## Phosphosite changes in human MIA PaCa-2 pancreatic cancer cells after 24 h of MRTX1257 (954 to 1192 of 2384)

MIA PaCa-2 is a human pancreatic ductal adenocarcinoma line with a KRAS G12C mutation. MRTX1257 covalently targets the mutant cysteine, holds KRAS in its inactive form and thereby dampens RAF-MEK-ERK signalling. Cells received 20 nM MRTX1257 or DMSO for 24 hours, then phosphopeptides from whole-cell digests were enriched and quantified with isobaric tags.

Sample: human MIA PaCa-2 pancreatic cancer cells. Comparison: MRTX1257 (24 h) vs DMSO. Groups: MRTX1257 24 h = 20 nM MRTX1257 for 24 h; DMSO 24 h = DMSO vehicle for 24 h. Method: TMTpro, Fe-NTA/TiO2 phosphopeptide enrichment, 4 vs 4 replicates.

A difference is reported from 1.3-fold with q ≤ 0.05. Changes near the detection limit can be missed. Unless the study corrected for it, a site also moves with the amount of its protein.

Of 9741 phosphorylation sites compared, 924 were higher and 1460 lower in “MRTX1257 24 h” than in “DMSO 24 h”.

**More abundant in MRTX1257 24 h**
gene,residue,protein id,fold,consistent replicates,q
SAMHD1,S278,Q9Y3Z3,1.5-fold,4/4,0.01
LEO1,S277,Q8WVC0,1.5-fold,4/4,0.02
RTF1,S313,Q92541,1.5-fold,4/4,0.03
LIMA1,S369,Q9UHB6,1.5-fold,4/4,0.005
KRT18,S100,P05783,1.5-fold,4/4,0.02
POLDIP2,T292,Q9Y2S7,1.5-fold,4/4,0.03
TSC2,S1341,P49815,1.5-fold,4/4,0.01
CHD4,S1576,Q14839,1.5-fold,4/4,0.01
MT2A,S58,P02795,1.5-fold,4/4,0.006
TJP2,S244,Q9UDY2,1.5-fold,4/4,0.03
CMTR1,S55,Q8N1G2,1.5-fold,4/4,0.003
CDK12,S359,Q9NYV4,1.5-fold,4/4,0.004
HMGN3,S78,Q15651,1.5-fold,4/4,0.02
SRRM2,S954,Q9UQ35,1.5-fold,4/4,0.01
MARCKS,S101,P29966,1.5-fold,4/4,0.04
PCF11,S489,O94913,1.5-fold,4/4,0.004
MAGED1,S322,Q9Y5V3,1.5-fold,4/4,0.01
ZNF638,S571,Q14966,1.5-fold,4/4,0.01
SNX27,S51,Q96L92,1.5-fold,4/4,0.03
MICALL2,S247,Q8IY33,1.5-fold,4/4,0.0008
TTC33,T251,Q6PID6,1.5-fold,4/4,0.0009
PBRM1,T946,Q86U86,1.5-fold,4/4,0.02
RABL6,T599,Q3YEC7,1.5-fold,4/4,0.004
CLIP2,S18,Q9UDT6,1.5-fold,4/4,0.001
WDR75,S782,Q8IWA0,1.5-fold,4/4,0.03
STK10,S454,O94804,1.5-fold,4/4,0.006
PARVA,S19,Q9NVD7,1.5-fold,4/4,0.02
AHNAK,S5752,Q09666,1.5-fold,4/4,0.0007
EGFR,S1166,P00533,1.5-fold,4/4,0.02
MYEF2,S17,Q9P2K5,1.5-fold,4/4,0.009
MTFR1L,S238,Q9H019,1.5-fold,4/4,0.02
ARHGEF40,S262,Q8TER5,1.5-fold,4/4,0.002
GAS2L1,S352,Q99501,1.5-fold,4/4,0.007
RB1CC1,S1222,Q8TDY2,1.5-fold,4/4,0.02
PPME1,T242,Q9Y570,1.5-fold,4/4,0.003
NELFE,S115,P18615,1.5-fold,4/4,0.02
SP100,S362,P23497,1.5-fold,4/4,0.0009
SRSF2,S221,Q01130,1.5-fold,4/4,0.05
DOCK11,S296,Q5JSL3,1.5-fold,4/4,0.01
HECW1,S68,Q76N89,1.5-fold,4/4,0.0007
SRRM1,T727,Q8IYB3,1.5-fold,4/4,0.002
AHNAK,S570,Q09666,1.5-fold,4/4,0.02
ZNF609,S1055,O15014,1.5-fold,4/4,0.005
PSIP1,T122,O75475,1.5-fold,4/4,0.04
XRN2,S499,Q9H0D6,1.5-fold,4/4,0.004
BICD2,T573,Q8TD16,1.5-fold,4/4,0.01
TJP3,S164,O95049,1.5-fold,4/4,0.02
RBM14,S220,Q96PK6,1.5-fold,4/4,0.03
HDAC2,S424,Q92769,1.5-fold,4/4,0.01
CUL9,T591,Q8IWT3,1.5-fold,4/4,0.008
APC,S851,P25054,1.5-fold,4/4,0.04
TNS1,S1373,Q9HBL0,1.5-fold,4/4,0.006
RSF1,S1282,Q96T23,1.5-fold,4/4,0.009
SAFB,S209,Q15424,1.5-fold,4/4,0.008
SRRM1,S756,Q8IYB3,1.5-fold,4/4,0.01
THRAP3,S207,Q9Y2W1,1.5-fold,4/4,0.01
CTDP1,S869,Q9Y5B0,1.5-fold,4/4,0.002
SLC12A6,S32,Q9UHW9,1.5-fold,4/4,0.02
KHSRP,S125,Q92945,1.5-fold,4/4,0.03
RICTOR,S1199,Q6R327,1.5-fold,4/4,0.03
HEATR3,T31,Q7Z4Q2,1.5-fold,4/4,0.01
TPR,S632,P12270,1.5-fold,4/4,0.02
ALDOA,S46,P04075,1.5-fold,4/4,0.008
CTR9,S1066,Q6PD62,1.5-fold,4/4,0.02
PCYT1A,S331,P49585,1.5-fold,4/4,0.006
RPL12,T128,P30050,1.5-fold,4/4,0.02
WAC,T457,Q9BTA9,1.5-fold,4/4,0.002
TJP2,S1159,Q9UDY2,1.5-fold,4/4,0.02
NOL8,S890,Q76FK4,1.5-fold,4/4,0.01
CDK12,S357,Q9NYV4,1.5-fold,4/4,0.004
KRT18,S60,P05783,1.5-fold,4/4,0.009
ARHGAP17,S676,Q68EM7,1.5-fold,4/4,0.04
BABAM1,S62,Q9NWV8,1.5-fold,4/4,0.02
CRTC3,S62,Q6UUV7,1.5-fold,4/4,0.01
LEO1,S229,Q8WVC0,1.5-fold,4/4,0.005
BCLAF1,S196,Q9NYF8,1.5-fold,4/4,0.005
LUC7L3,S410,O95232,1.5-fold,4/4,0.02
CARMIL1,S1151,Q5VZK9,1.5-fold,4/4,0.008
TSC2,S1338,P49815,1.5-fold,4/4,0.009
GPAT3,S68,Q53EU6,1.5-fold,4/4,0.03
TRAFD1,S327,O14545,1.5-fold,4/4,0.02
ZC3H13,T263,Q5T200,1.5-fold,4/4,0.009
PGRMC1,S57,O00264,1.5-fold,4/4,0.003
PPIG,S631,Q13427,1.5-fold,4/4,0.003
HNRNPD,S190,Q14103,1.5-fold,4/4,0.003
ELAC2,S208,Q9BQ52,1.5-fold,4/4,0.03
AKAP8L,S552,Q9ULX6,1.5-fold,4/4,0.004
C2CD5,S659,Q86YS7,1.5-fold,4/4,0.007
ZC3H13,S986,Q5T200,1.5-fold,4/4,0.0009
ATP13A1,S935,Q9HD20,1.5-fold,4/4,0.006
EFTUD2,S19,Q15029,1.5-fold,4/4,0.03
SENP3,S212,Q9H4L4,1.5-fold,4/4,0.01
MACROH2A1,S173,O75367,1.5-fold,4/4,0.03
PAF1,S394,Q8N7H5,1.5-fold,4/4,0.01
CCDC82,S131,Q8N4S0,1.5-fold,4/4,0.005
SP100,S171,P23497,1.5-fold,4/4,0.01
FGD1,S116,P98174,1.5-fold,4/4,0.05
CAST,S366,P20810,1.5-fold,4/4,0.003
PPFIBP1,T603,Q86W92,1.5-fold,4/4,0.01
SRRM1,S638,Q8IYB3,1.5-fold,4/4,0.001
BAG3,S173,O95817,1.5-fold,4/4,0.002
HSPA4L,T545,O95757,1.5-fold,4/4,0.001
PNISR,S563,Q8TF01,1.5-fold,4/4,0.005
CEP170,S667,Q5SW79,1.5-fold,4/4,0.02
EPB41,S92,P11171,1.5-fold,4/4,0.008
TOB1,T204,P50616,1.5-fold,4/4,0.001
SRSF8,S26,Q9BRL6,1.5-fold,4/4,0.03
MAGI1,S1361,Q96QZ7,1.5-fold,4/4,0.02
PPP1R10,S545,Q96QC0,1.5-fold,4/4,0.004
GINS2,S182,Q9Y248,1.5-fold,4/4,0.02
PLEKHA2,S401,Q9HB19,1.5-fold,4/4,0.008
PDCD4,S78,Q53EL6,1.5-fold,4/4,0.02
BORCS6,S168,Q96GS4,1.5-fold,4/4,0.005
RBBP6,S688,Q7Z6E9,1.5-fold,4/4,0.01
BOD1L1,S2986,Q8NFC6,1.5-fold,4/4,0.006
ZFYVE19,S354,Q96K21,1.5-fold,4/4,0.003
SLC7A6OS,S168,Q96CW6,1.5-fold,4/4,0.006
CARMIL1,S880,Q5VZK9,1.5-fold,4/4,0.02
TP53BP1,S831,Q12888,1.5-fold,4/4,0.04
SPG21,S304,Q9NZD8,1.5-fold,4/4,0.01

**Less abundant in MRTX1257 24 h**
gene,site,accession,fold,consistent replicates,q
ATXN2L,S111,Q8WWM7,1.8-fold,4/4,0.001
MKI67,T1167,P46013,1.8-fold,4/4,0.001
PTPN12,T519,Q05209,1.8-fold,4/4,0.0004
ZC3HC1,S321,Q86WB0,1.8-fold,4/4,0.002
ANKHD1,S1679,Q8IWZ3,1.8-fold,4/4,0.002
RIF1,S782,Q5UIP0,1.8-fold,4/4,0.001
DBNL,S232,Q9UJU6,1.8-fold,4/4,0.0006
ERCC6L,S1188,Q2NKX8,1.8-fold,4/4,0.006
DBF4,S381,Q9UBU7,1.8-fold,4/4,0.0008
C9orf40,S69,Q8IXQ3,1.8-fold,4/4,0.004
CDC42EP4,S141,Q9H3Q1,1.8-fold,4/4,0.01
TGOLN2,S351,O43493,1.8-fold,4/4,0.005
AHCTF1,S1898,Q8WYP5,1.8-fold,4/4,0.0006
PTPN12,S466,Q05209,1.8-fold,4/4,0.003
UBAP2L,S416,Q14157,1.8-fold,4/4,0.0008
LYAR,S276,Q9NX58,1.8-fold,4/4,0.002
MTCL2,S1637,O94964,1.8-fold,4/4,0.001
DIS3L2,S31,Q8IYB7,1.8-fold,4/4,0.002
TICRR,T1633,Q7Z2Z1,1.8-fold,4/4,0.001
EFCAB7,S21,A8K855,1.8-fold,4/4,0.003
PRAG1,S148,Q86YV5,1.8-fold,4/4,0.001
TERF2,S365,Q15554,1.8-fold,4/4,0.0006
CIT,S440,O14578,1.8-fold,4/4,0.005
MKI67,T1801,P46013,1.8-fold,4/4,0.001
ARHGEF1,S776,Q92888,1.8-fold,4/4,0.02
MPHOSPH6,T147,Q99547,1.8-fold,4/4,0.003
TMEM115,S320,Q12893,1.8-fold,4/4,0.001
DNM1L,S616,O00429,1.8-fold,4/4,0.001
CIZ1,S838,Q9ULV3,1.8-fold,4/4,0.001
MAP7D1,T585,Q3KQU3,1.8-fold,4/4,0.0007
ASXL2,S156,Q76L83,1.8-fold,4/4,0.004
ABI2,S216,Q9NYB9,1.8-fold,4/4,0.001
ERRFI1,S326,Q9UJM3,1.8-fold,4/4,0.0005
ANLN,S54,Q9NQW6,1.8-fold,4/4,0.003
GTF3A,S175,Q92664,1.8-fold,4/4,0.01
VGLL4,S52,Q14135,1.8-fold,4/4,0.001
ARHGAP12,S460,Q8IWW6,1.8-fold,4/4,0.007
NUP153,S614,P49790,1.8-fold,4/4,0.0005
CFAP36,S85,Q96G28,1.8-fold,4/4,0.008
INCENP,S446,Q9NQS7,1.8-fold,4/4,0.007
RECQL5,Y723,O94762,1.8-fold,4/4,0.0009
MKI67,S357,P46013,1.8-fold,4/4,0.002
TROAP,S16,Q12815,1.8-fold,4/4,0.006
TCOF1,S156,Q13428,1.8-fold,4/4,0.03
KATNA1,T81,O75449,1.8-fold,4/4,0.0008
MTBP,S639,Q96DY7,1.8-fold,4/4,0.002
MYBL2,T266,P10244,1.8-fold,4/4,0.002
EIF4G1,S1194,Q04637,1.8-fold,4/4,0.005
MTCL1,S1661,Q9Y4B5,1.8-fold,4/4,0.003
TNKS1BP1,S691,Q9C0C2,1.8-fold,4/4,0.04
BRCA1,S1174,P38398,1.8-fold,4/4,0.001
SVIL,S1120,O95425,1.8-fold,4/4,0.001
LRWD1,S243,Q9UFC0,1.8-fold,4/4,0.0008
ADRM1,T217,Q16186,1.8-fold,4/4,0.002
EIF4A3,S12,P38919,1.8-fold,4/4,0.002
INCENP,S481,Q9NQS7,1.8-fold,4/4,0.002
DBNL,S283,Q9UJU6,1.8-fold,4/4,0.002
SIPA1L1,S1270,O43166,1.8-fold,4/4,0.002
CAVIN1,T302,Q6NZI2,1.8-fold,4/4,0.001
TTF2,S396,Q9UNY4,1.8-fold,4/4,0.005
TSC22D4,S279,Q9Y3Q8,1.8-fold,4/4,0.01
CENPF,S821,P49454,1.8-fold,4/4,0.001
PHIP,S692,Q8WWQ0,1.8-fold,4/4,0.003
MKI67,S1329,P46013,1.8-fold,4/4,0.001
MPHOSPH9,S994,Q99550,1.8-fold,4/4,0.004
RSBN1,S81,Q5VWQ0,1.8-fold,4/4,0.001
PRRC2C,S2013,Q9Y520,1.8-fold,4/4,0.004
GPRIN1,S452,Q7Z2K8,1.8-fold,4/4,0.001
ILF3,T592,Q12906,1.8-fold,4/4,0.005
GPS1,T479,Q13098,1.8-fold,4/4,0.0007
LRCH3,S419,Q96II8,1.8-fold,4/4,0.001
EIF4ENIF1,S115,Q9NRA8,1.8-fold,4/4,0.003
BRCA1,S1164,P38398,1.8-fold,4/4,0.002
TPX2,S125,Q9ULW0,1.8-fold,4/4,0.003
PSRC1,S122,Q6PGN9,1.8-fold,4/4,0.008
RBL1,S1041,P28749,1.8-fold,4/4,0.0009
TAF15,S438,Q92804,1.8-fold,4/4,0.02
TCOF1,T249,Q13428,1.8-fold,4/4,0.001
THRAP3,S253,Q9Y2W1,1.8-fold,4/4,0.002
DDX21,S89,Q9NR30,1.8-fold,4/4,0.008
FERMT2,S181,Q96AC1,1.8-fold,4/4,0.002
TTK,S281,P33981,1.8-fold,4/4,0.0009
NCAPH,S28,Q15003,1.8-fold,4/4,0.001
TFDP2,S42,Q14188,1.7-fold,4/4,0.003
NUMA1,T2000,Q14980,1.7-fold,4/4,0.002
REPS1,S709,Q96D71,1.7-fold,4/4,0.01
CIC,T2227,Q96RK0,1.7-fold,4/4,0.001
NDE1,S282,Q9NXR1,1.7-fold,4/4,0.003
SNTB2,S395,Q13425,1.7-fold,4/4,0.01
NOP14,S96,P78316,1.7-fold,4/4,0.001
HSPH1,T815,Q92598,1.7-fold,4/4,0.002
LARP1,S766,Q6PKG0,1.7-fold,4/4,0.0005
ZC3HC1,S335,Q86WB0,1.7-fold,4/4,0.0009
TNKS1BP1,S178,Q9C0C2,1.7-fold,4/4,0.003
ORC1,S199,Q13415,1.7-fold,4/4,0.001
HJURP,S473,Q8NCD3,1.7-fold,4/4,0.002
FOXM1,T611,Q08050,1.7-fold,4/4,0.002
PSRC1,S186,Q6PGN9,1.7-fold,4/4,0.002
BACC1,S110,Q8IXM2,1.7-fold,4/4,0.001
AHNAK,S559,Q09666,1.7-fold,4/4,0.003
EPB41L2,S598,O43491,1.7-fold,4/4,0.0008
NSFL1C,S140,Q9UNZ2,1.7-fold,4/4,0.004
STK11IP,S482,Q8N1F8,1.7-fold,4/4,0.003
MAP7D3,S533,Q8IWC1,1.7-fold,4/4,0.002
MAP4,T571,P27816,1.7-fold,4/4,0.001
REXO4,S14,Q9GZR2,1.7-fold,4/4,0.009
RIF1,S2196,Q5UIP0,1.7-fold,4/4,0.002
FKBP15,S356,Q5T1M5,1.7-fold,4/4,0.0006
TNKS1BP1,S435,Q9C0C2,1.7-fold,4/4,0.001
RAD23B,T162,P54727,1.7-fold,4/4,0.003
VRK3,S136,Q8IV63,1.7-fold,4/4,0.001
DYNC1LI2,S446,O43237,1.7-fold,4/4,0.001
SGO1,S256,Q5FBB7,1.7-fold,4/4,0.0008
TOR1AIP1,S315,Q5JTV8,1.7-fold,4/4,0.005
H1-10,S31,Q92522,1.7-fold,4/4,0.005
ZBTB21,S413,Q9ULJ3,1.7-fold,4/4,0.0009
DYNC1LI1,S421,Q9Y6G9,1.7-fold,4/4,0.0008
TWF1,T349,Q12792,1.7-fold,4/4,0.002
CHAMP1,S416,Q96JM3,1.7-fold,4/4,0.001